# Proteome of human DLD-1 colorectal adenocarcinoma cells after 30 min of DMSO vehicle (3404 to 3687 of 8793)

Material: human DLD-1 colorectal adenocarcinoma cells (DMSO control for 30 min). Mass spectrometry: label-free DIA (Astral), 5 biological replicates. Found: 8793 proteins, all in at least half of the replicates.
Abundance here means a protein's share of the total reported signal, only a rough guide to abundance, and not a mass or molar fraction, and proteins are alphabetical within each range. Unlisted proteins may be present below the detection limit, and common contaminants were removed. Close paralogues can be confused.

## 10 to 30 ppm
gene	protein name
AAR2	Protein AAR2 homolog
AARS2	Alanine--tRNA ligase, mitochondrial
AARSD1	Alanyl-tRNA editing protein Aarsd1
AASS	Alpha-aminoadipic semialdehyde synthase, mitochondrial
ABCC4	ATP-binding cassette sub-family C member 4
ABI2	Abl interactor 2
ACOT2	Acyl-coenzyme A thioesterase 2, mitochondrial
ACSL5	Long-chain-fatty-acid--CoA ligase 5
AFF4	AF4/FMR2 family member 4
AGPAT5	1-acyl-sn-glycerol-3-phosphate acyltransferase epsilon
AGR2	Anterior gradient protein 2 homolog
AHCTF1	Protein ELYS
AKAP11	A-kinase anchor protein 11
ALCAM	CD166 antigen
ALDH1L2	Mitochondrial 10-formyltetrahydrofolate dehydrogenase
ANAPC2	Anaphase-promoting complex subunit 2
ANKRD17	Ankyrin repeat domain-containing protein 17
ANKRD28	Serine/threonine-protein phosphatase 6 regulatory ankyrin repeat subunit A
APOE	Apolipoprotein E
ARFIP2	Arfaptin-2
ARMC10	Armadillo repeat-containing protein 10
ASAH1	Acid ceramidase
ASH2L	Set1/Ash2 histone methyltransferase complex subunit ASH2
ATF6	Cyclic AMP-dependent transcription factor ATF-6 alpha
ATG16L1	Autophagy-related protein 16-1
ATP2C1	Calcium-transporting ATPase type 2C member 1
BPHL	Serine hydrolase BPHL
BROX	BRO1 domain-containing protein BROX
BUD23	18S rRNA (guanine-N(7))-methyltransferase
C1D	Nuclear nucleic acid-binding protein C1D
C2orf49	Ashwin
C8orf82	UPF0598 protein C8orf82
CAMK1	Calcium/calmodulin-dependent protein kinase type 1
CC2D1A	Coiled-coil and C2 domain-containing protein 1A
CCDC134	Coiled-coil domain-containing protein 134
CCDC186	Coiled-coil domain-containing protein 186
CCDC22	Coiled-coil domain-containing protein 22
CCDC93	Coiled-coil domain-containing protein 93
CCNK	Cyclin-K
CD99L2	CD99 antigen-like protein 2
CDC16	Cell division cycle protein 16 homolog
CDH17	Cadherin-17
CDK12	Cyclin-dependent kinase 12
CDK4	Cyclin-dependent kinase 4
CDKN2AIPNL	CDKN2AIP N-terminal-like protein
CEMIP2	Cell surface hyaluronidase CEMIP2
CEPT1	Choline/ethanolaminephosphotransferase 1
CHCHD6	MICOS complex subunit MIC25
CHD1	Chromodomain-helicase-DNA-binding protein 1
CHD2	Chromodomain-helicase-DNA-binding protein 2
CHMP6	Charged multivesicular body protein 6
CHRAC1	Chromatin accessibility complex protein 1
CKAP2	Cytoskeleton-associated protein 2
CLASP1	CLIP-associating protein 1
CLASP2	CLIP-associating protein 2
CLDND1	Claudin domain-containing protein 1
CLIP2	CAP-Gly domain-containing linker protein 2
CLN3	Battenin
CMTR1	Cap-specific mRNA (nucleoside-2'-O-)-methyltransferase 1
COA4	Cytochrome c oxidase assembly factor 4 homolog, mitochondrial
COG6	Conserved oligomeric Golgi complex subunit 6
COG7	Conserved oligomeric Golgi complex subunit 7
COG8	Conserved oligomeric Golgi complex subunit 8
COMMD2	COMM domain-containing protein 2
COMTD1	Catechol O-methyltransferase domain-containing protein 1
CORO7	Coronin-7
CTSL	Procathepsin L
DCAF16	DDB1- and CUL4-associated factor 16
DDX49	Probable ATP-dependent RNA helicase DDX49
DERL2	Derlin-2
DHODH	Dihydroorotate dehydrogenase (quinone), mitochondrial
DHPS	Deoxyhypusine synthase
DHRS11	Dehydrogenase/reductase SDR family member 11
DHX57	Putative ATP-dependent RNA helicase DHX57
DLGAP4	Disks large-associated protein 4
DNAAF5	Dynein axonemal assembly factor 5
DNAJC17	DnaJ homolog subfamily C member 17
DVL2	Segment polarity protein dishevelled homolog DVL-2
EI24	Etoposide-induced protein 2.4 homolog
EPM2AIP1	EPM2A-interacting protein 1
EPPK1	Epiplakin
EPS15	Epidermal growth factor receptor substrate 15
EPS15L1	Epidermal growth factor receptor substrate 15-like 1
ERI3	ERI1 exoribonuclease 3
ESRP2	Epithelial splicing regulatory protein 2
EXOC4	Exocyst complex component 4
EXOC8	Exocyst complex component 8
EXOSC3	Exosome complex component RRP40
FAM114A2	Protein FAM114A2
FAM120B	Constitutive coactivator of peroxisome proliferator-activated receptor gamma
FAM76B	Protein FAM76B
FASTKD2	FAST kinase domain-containing protein 2, mitochondrial
FKBP15	FK506-binding protein 15
FLYWCH2	FLYWCH family member 2
FNDC3A	Fibronectin type-III domain-containing protein 3A
GAK	Cyclin-G-associated kinase
GALK1	Galactokinase
GATC	Glutamyl-tRNA(Gln) amidotransferase subunit C, mitochondrial
GATD1	Glutamine amidotransferase-like class 1 domain-containing protein 1
GHITM	Growth hormone-inducible transmembrane protein
GLCE	D-glucuronyl C5-epimerase
GLG1	Golgi apparatus protein 1
GLMN	Glomulin
GOPC	Golgi-associated PDZ and coiled-coil motif-containing protein
GRK2	Beta-adrenergic receptor kinase 1
GSTM2	Glutathione S-transferase Mu 2
GTF2H2	General transcription factor IIH subunit 2
GTF2H4	General transcription factor IIH subunit 4
GTF3C3	General transcription factor 3C polypeptide 3
GTPBP1	GTP-binding protein 1
GUSB	Beta-glucuronidase
H6PD	GDH/6PGL endoplasmic bifunctional protein
HACD2	Very-long-chain (3R)-3-hydroxyacyl-CoA dehydratase 2
HAUS6	HAUS augmin-like complex subunit 6
HAX1	HCLS1-associated protein X-1
HECTD1	E3 ubiquitin-protein ligase HECTD1
HINT3	Adenosine 5'-monophosphoramidase HINT3
HLCS	Biotin--protein ligase
HMCES	Abasic site processing protein HMCES
HMGN5	High mobility group nucleosome-binding domain-containing protein 5
HOOK3	Protein Hook homolog 3
HS1BP3	HCLS1-binding protein 3
HTT	Huntingtin
ICMT	Protein-S-isoprenylcysteine O-methyltransferase
IRF2BP1	Interferon regulatory factor 2-binding protein 1
ITPK1	Inositol-tetrakisphosphate 1-kinase
KDF1	Keratinocyte differentiation factor 1
KDM3B	Lysine-specific demethylase 3B
KIF22	Kinesin-like protein KIF22
KIF23	Kinesin-like protein KIF23
KIF4A	Chromosome-associated kinesin KIF4A
KLC3	Kinesin light chain 3
LAMTOR2	Ragulator complex protein LAMTOR2
LAMTOR4	Ragulator complex protein LAMTOR4
LEMD2	LEM domain-containing protein 2
LIPA	Lysosomal acid lipase/cholesteryl ester hydrolase
LNPK	Endoplasmic reticulum junction formation protein lunapark
LTV1	Protein LTV1 homolog
LUZP1	Leucine zipper protein 1
MCAT	Malonyl-CoA-acyl carrier protein transacylase, mitochondrial
MED8	Mediator of RNA polymerase II transcription subunit 8
METTL1	tRNA (guanine-N(7)-)-methyltransferase
MFGE8	Lactadherin
MPG	DNA-3-methyladenine glycosylase
MPHOSPH8	M-phase phosphoprotein 8
MRGBP	MRG/MORF4L-binding protein
MRPL33	Large ribosomal subunit protein bL33m
MRPL48	Large ribosomal subunit protein mL48
MSH2	DNA mismatch repair protein Msh2
MSH3	DNA mismatch repair protein Msh3
MSRA	Mitochondrial peptide methionine sulfoxide reductase
MTA3	Metastasis-associated protein MTA3
MTERF3	Transcription termination factor 3, mitochondrial
MTHFS	5-formyltetrahydrofolate cyclo-ligase
MTX3	Metaxin-3
MXRA7	Matrix-remodeling-associated protein 7
MYD88	Myeloid differentiation primary response protein MyD88
NAB2	NGFI-A-binding protein 2
NAF1	H/ACA ribonucleoprotein complex non-core subunit NAF1
NDUFA3	NADH dehydrogenase [ubiquinone] 1 alpha subcomplex subunit 3
NECAP2	Adaptin ear-binding coat-associated protein 2
NFKB2	Nuclear factor NF-kappa-B p100 subunit
NFXL1	NF-X1-type zinc finger protein NFXL1
NFYA	Nuclear transcription factor Y subunit alpha
NPEPL1	Probable aminopeptidase NPEPL1
NRAS	GTPase NRas
NT5DC2	5'-nucleotidase domain-containing protein 2
NUB1	NEDD8 ultimate buster 1
NUBP1	Cytosolic Fe-S cluster assembly factor NUBP1
NUDT16	U8 snoRNA-decapping enzyme
NXN	Nucleoredoxin
OTUD4	OTU domain-containing protein 4
PAK1IP1	p21-activated protein kinase-interacting protein 1
PALD1	Paladin
PALM2AKAP2	PALM2-AKAP2 fusion protein
PAPOLA	Poly(A) polymerase alpha
PCCB	Propionyl-CoA carboxylase beta chain, mitochondrial
PCYOX1L	Prenylcysteine oxidase 1-like
PDIA5	Protein disulfide-isomerase A5
PIGK	GPI-anchor transamidase
PIGT	GPI-anchor transamidase component PIGT
PIK3C2A	Phosphatidylinositol 4-phosphate 3-kinase C2 domain-containing subunit alpha
PNKP	Bifunctional polynucleotide phosphatase/kinase
POGZ	Pogo transposable element with ZNF domain
POLE	DNA polymerase epsilon catalytic subunit A
POLR1B	DNA-directed RNA polymerase I subunit RPA2
PPARD	Peroxisome proliferator-activated receptor delta
PPP1R9B	Neurabin-2
PPP2R5E	Serine/threonine-protein phosphatase 2A 56 kDa regulatory subunit epsilon isoform
PPP3CA	Protein phosphatase 3 catalytic subunit alpha
PPWD1	Peptidylprolyl isomerase domain and WD repeat-containing protein 1
PRAF2	PRA1 family protein 2
PRPF39	Pre-mRNA-processing factor 39
PRXL2A	Peroxiredoxin-like 2A
QPCTL	Glutaminyl-peptide cyclotransferase-like protein
RAB11A	Ras-related protein Rab-11A
RAB4A	Ras-related protein Rab-4A
RBBP6	E3 ubiquitin-protein ligase RBBP6
RBM42	RNA-binding protein 42
RBPJ	Recombining binding protein suppressor of hairless
RETSAT	All-trans-retinol 13,14-reductase
RNF113A	E3 ubiquitin-protein ligase RNF113A
RNMT	mRNA cap guanine-N(7) methyltransferase
ROMO1	Reactive oxygen species modulator 1
RSRC1	Serine/Arginine-related protein 53
RWDD4	RWD domain-containing protein 4
SCAF1	Splicing factor, arginine/serine-rich 19
SCO2	Protein SCO2 homolog, mitochondrial
SCYL2	SCY1-like protein 2
SERF2	Small EDRK-rich factor 2
SERINC5	Serine incorporator 5
SH3BP4	SH3 domain-binding protein 4
SIL1	Nucleotide exchange factor SIL1
SIPA1L1	Signal-induced proliferation-associated 1-like protein 1
SLAIN2	SLAIN motif-containing protein 2
SLC25A15	Mitochondrial ornithine transporter 1
SLC39A9	Zinc transporter ZIP9
SMARCAD1	SWI/SNF-related matrix-associated actin-dependent regulator of chromatin subfamily A containing DEAD/H box 1
SMIM11	Small integral membrane protein 11
SNAPIN	SNARE-associated protein Snapin
SORBS3	Vinexin
SP3	Transcription factor Sp3
SPRYD4	SPRY domain-containing protein 4
SRBD1	S1 RNA-binding domain-containing protein 1
SRGAP2	SLIT-ROBO Rho GTPase-activating protein 2
STAG2	Cohesin subunit SA-2
STAT2	Signal transducer and activator of transcription 2
STEAP3	Metalloreductase STEAP3
STK39	STE20/SPS1-related proline-alanine-rich protein kinase
STX17	Syntaxin-17
STXBP3	Syntaxin-binding protein 3
SULT1A3/SULT1A4	Sulfotransferase 1A3
SUOX	Sulfite oxidase, mitochondrial
SURF2	Surfeit locus protein 2
SURF6	Surfeit locus protein 6
TACC1	Transforming acidic coiled-coil-containing protein 1
TBC1D2B	TBC1 domain family member 2B
TBC1D5	TBC1 domain family member 5
TCAF1	TRPM8 channel-associated factor 1
TCEAL4	Transcription elongation factor A protein-like 4
TECPR1	Tectonin beta-propeller repeat-containing protein 1
TEFM	Transcription elongation factor, mitochondrial
THOC7	THO complex subunit 7
TIPIN	TIMELESS-interacting protein
TMEM126A	Transmembrane protein 126A
TMEM14C	Transmembrane protein 14C
TMEM70	Transmembrane protein 70, mitochondrial
TMX4	Thioredoxin-related transmembrane protein 4
TNFRSF10B	Tumor necrosis factor receptor superfamily member 10B
TNPO2	Transportin-2
TOX4	TOX high mobility group box family member 4
TPX2	Targeting protein for Xklp2
TRAF2	TNF receptor-associated factor 2
TRIM21	E3 ubiquitin-protein ligase TRIM21
TRIM56	E3 ubiquitin-protein ligase TRIM56
TTF2	Transcription termination factor 2
TUBGCP4	Gamma-tubulin complex component 4
UBE2B	Ubiquitin-conjugating enzyme E2 B
UBE3C	Ubiquitin-protein ligase E3C
UBE4A	Ubiquitin conjugation factor E4 A
UBXN6	UBX domain-containing protein 6
URB1	Nucleolar pre-ribosomal-associated protein 1
USF2	Upstream stimulatory factor 2
USP48	Ubiquitin carboxyl-terminal hydrolase 48
UTP25	U3 small nucleolar RNA-associated protein 25 homolog
VIRMA	Protein virilizer homolog
VPS13C	Intermembrane lipid transfer protein VPS13C
VPS26B	Vacuolar protein sorting-associated protein 26B
WAC	WW domain-containing adapter protein with coiled-coil
WASL	Actin nucleation-promoting factor WASL
WDHD1	WD repeat and HMG-box DNA-binding protein 1
WDR11	WD repeat-containing protein 11
WDR13	WD repeat-containing protein 13
WDR44	WD repeat-containing protein 44
WDR59	GATOR2 complex protein WDR59
WDR6	tRNA (34-2'-O)-methyltransferase regulator WDR6
WDR83	WD repeat domain-containing protein 83
WDR89	WD repeat-containing protein 89
YIPF5	Protein YIPF5
YJU2	Splicing factor YJU2
ZC3H18	Zinc finger CCCH domain-containing protein 18
ZNF185	Zinc finger protein 185
ZNF428	Zinc finger protein 428
ZNF830	Zinc finger protein 830